== CDC42SE1 (CDC42 small effector protein 1) in Homo sapiens ==

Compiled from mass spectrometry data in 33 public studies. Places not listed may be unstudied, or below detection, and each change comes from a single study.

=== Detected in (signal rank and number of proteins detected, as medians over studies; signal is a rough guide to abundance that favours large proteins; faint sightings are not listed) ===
induced hepatocytes | no. 1800 of 5900 (1 study)
SK-N-BE(2)-C cells | no. 2100 of 4700 (1 study)
keratinocytes | no. 2100 of 4300 (1 study)
MCF-7 cells | no. 2900 of 6500 (4 studies, 1800 to 5600)
AML cells | no. 3600 of 6600 (1 study)
induced pluripotent stem cells | no. 4000 of 7100 (2 studies, 2800 to 5300)
head and neck squamous cell carcinoma tumor | no. 4700 of 9200 (1 study)
HEK293 cells | no. 4800 of 7400 (2 studies, 2500 to 7200)
MDA-MB-468 cells | no. 5900 of 11000 (1 study)
MD55A3 cells | no. 5400 of 7700 (1 study)
iPSC-derived macrophages | no. 5900 of 9100 (1 study)
iPSC-derived cardiomyocytes | no. 7000 of 11000 (1 study)
HCT116 cells | no. 7100 of 11000 (1 study)
LS180 cells | no. 7200 of 11000 (1 study)
1321N1 cells | no. 7300 of 11000 (1 study)
SK-MEL-28 cells | no. 7400 of 11000 (1 study)

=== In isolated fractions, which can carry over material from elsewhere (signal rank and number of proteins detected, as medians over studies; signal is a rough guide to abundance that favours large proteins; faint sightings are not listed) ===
NB-EBC1 cells, plasma membrane | no. 470 of 5000 (1 study)
SH-SY5Y cells, plasma membrane | no. 470 of 4600 (1 study)
Kelly cells, plasma membrane | no. 420 of 3400 (1 study)
ascites, extracellular vesicles | no. 460 of 2900 (1 study)
NBL-S cells, plasma membrane | no. 640 of 4800 (1 study)
K562 cells, mitochondria insoluble fraction | no. 600 of 2700 (1 study)
K562 cells, mitochondria soluble fraction | no. 600 of 2200 (1 study)
NGP cells, plasma membrane | no. 1100 of 5500 (1 study)
NLF cells, plasma membrane | no. 960 of 4300 (1 study)
IMR-5 cells, plasma membrane | no. 1100 of 4500 (1 study)

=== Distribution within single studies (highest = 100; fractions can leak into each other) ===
SK-BR-3 cells 100, LCC2 cells 62, BT-549 cells 57, HCC1187 cells 48, down to HCC1937 cells 27
T47D cells 100, MCF7 cells 72, CAL-51 cells 54, HCC1419 cells 53, down to HCC1143 cells 36
MOLM-16 cells 100, NOMO-1 cells 35, K562 cells 23

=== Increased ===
MG132 vs DMSO in complete medium — human HEK293T cells — 4.8× (n=4)
MG132 vs DMSO in cysteine-free medium — human HEK293T cells — quantified only in MG132 cys-free (n=4)
narciclasine (24 h) vs DMSO — human HMC3 microglial cells — 1.9× (n=3)
induced hepatocytes vs iPSCs, both control — induced hepatocytes differentiated from human iPSCs in culture vs human induced pluripotent stem cells — 1.9× (n=5)
ruxolitinib vs untreated, both in hypoxia (1% O2) — mitochondria isolated from human MCF-7 cells — 2×
2% DMSO vs N2B27 medium without DMSO — human naive pluripotent stem cells differentiated in 2D culture toward trophectoderm — 1.6×

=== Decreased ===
ITM2B knockdown vs control — migrasomes purified from human 786-O renal carcinoma cells — 1.5× (n=3)
riboflavin-deficient vs 1 µM riboflavin medium, 144 h — human A375 melanoma cells — 1.5× (n=5)
EBV infection (4 days) vs uninfected — primary B cells isolated from human peripheral blood and cultured — 2× (n=3)
EBV infection (7 days) vs uninfected — primary B cells isolated from human peripheral blood and cultured — 2.3× (n=3)
EBV infection (14 days) vs uninfected — primary B cells isolated from human peripheral blood and cultured — 2.3× (n=3)
EBV infection (28 days) vs uninfected — primary B cells isolated from human peripheral blood and cultured — 2× (n=3)
TSPAN2 overexpression vs CD63 overexpression — extracellular vesicles from human HEK-293T cells — 2.1× (n=3)
DMAG-17 (3 days) vs untreated — proliferative early-passage human IMR90 lung fibroblasts — quantified only in untreated (n=3)
Ngn2-induced neurons (18 days) vs hiPSCs — human hiPSC-derived Ngn2-induced neurons vs human hiPSCs — 39× (n=2)
STARD7 shRNA knockdown vs control shRNA — human MCF7 breast cancer cells — 2.4× (n=3)
TBXT-inhibiting DARPin D4 vs control DARPin E3_5, both with non-targeting sgRNA — human UM-Chor1 chordoma cells expressing Cas9 — quantified only in control (n=3)

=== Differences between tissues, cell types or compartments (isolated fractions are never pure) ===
membrane/organelle fraction vs cytosol, resting cells — Homo sapiens CD4+ T cells — 4.9× higher (n=3)

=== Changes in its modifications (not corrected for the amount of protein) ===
S74 phosphorylation (Q9NRR8): 30 min anti-IgM stimulation vs unstimulated, both with DMSO solvent — human BL-2 Burkitt lymphoma cells — 1.7× higher (n=2)
S74 phosphorylation (Q9NRR8): 10% serum (10 min) vs untreated — human ML-1 cells — 1.6× higher (n=4)
S74 phosphorylation (Q9NRR8): DYRK1A(WT)-SFB overexpression vs parental — human RPE-1 retinal pigment epithelial cells — 3.4× higher (n=4)
S74 phosphorylation (Q9NRR8): kinase-dead DYRK1A(K188R)-SFB vs wild-type DYRK1A-SFB overexpression — human RPE-1 retinal pigment epithelial cells — 2.8× lower (n=4)